Procollagen galactosyltransferase 1 (COLGALT1), Bos taurus

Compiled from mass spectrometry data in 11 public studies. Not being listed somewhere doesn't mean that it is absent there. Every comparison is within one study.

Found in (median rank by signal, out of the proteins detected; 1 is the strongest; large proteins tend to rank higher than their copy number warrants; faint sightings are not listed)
- granulosa cells | rank 140 of 4100 (1 study)
- cumulus cells | rank 140 of 2100 (1 study)
- peripheral blood lymphocytes | rank 280 of 1900 (1 study)
- myoblasts | rank 800 of 4800 (1 study)
- testis | rank 830 of 4400 (1 study)
- corpus luteum | rank 530 of 1700 (1 study)
- MDBK cells | rank 720 of 3100 (1 study)
- endometrial epithelial cells | rank 550 of 1700 (1 study)
- MDBK cells (Bos taurus with Caprine alphaherpesvirus 1) | rank 800 of 3100 (1 study)
- rumen epithelium | rank 1100 of 3000 (1 study)
- arcuate nucleus | rank 2100 of 4300 (1 study)
- kidney | rank 3600 of 5200 (1 study)

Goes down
- estrous cycle day 8-12 vs day 5-7, in corpus luteum of German Fleckvieh dairy cows: 2.1× (n=8)